Plasmodium falciparum PF3D7_0416700 (CDGSH iron-sulfur domain-containing protein, putative)

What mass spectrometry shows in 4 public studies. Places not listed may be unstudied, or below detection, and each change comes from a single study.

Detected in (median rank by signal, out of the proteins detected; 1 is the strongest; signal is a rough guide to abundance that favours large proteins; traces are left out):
- cultured cells [rank 2000 of 3800 (2 studies, 2000 to 2100)]
- gametocytes [rank 2200 of 4300 (1 study)]
- cultured cells (Plasmodium falciparum with Homo sapiens) [rank 1800 of 2600 (1 study)]
- asexual blood stage (Plasmodium falciparum with Homo sapiens) [rank 3200 of 5900 (1 study)]